# Golgi membrane protein 1 (GOLM1), Macaca mulatta

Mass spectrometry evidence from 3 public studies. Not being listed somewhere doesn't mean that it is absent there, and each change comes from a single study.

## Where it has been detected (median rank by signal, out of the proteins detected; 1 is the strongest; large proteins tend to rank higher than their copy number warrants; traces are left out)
seminal plasma	#160 of 1600 (1 study)
stomach	#460 of 6600 (1 study)
cerebrospinal fluid	#160 of 750 (1 study)
duodenum	#1200 of 5900 (1 study)
cecum	#1500 of 6500 (1 study)
thyroid gland	#1300 of 5000 (1 study)
ileocecum	#1400 of 5300 (1 study)
pituitary gland	#1900 of 7200 (1 study)
ovary	#1900 of 4400 (1 study)
lung	#2500 of 6200 (1 study)
hypothalamus	#2700 of 6100 (1 study)
adrenal gland	#3300 of 7100 (1 study)
spleen	#3200 of 6400 (1 study)
frontal pole	#3100 of 6000 (1 study)
superior temporal gyrus	#3400 of 6000 (1 study)
kidney	#3300 of 5900 (1 study)
hippocampus	#3500 of 5800 (1 study)
supramarginal gyrus	#3600 of 6200 (1 study)
fallopian tube	#4100 of 6400 (1 study)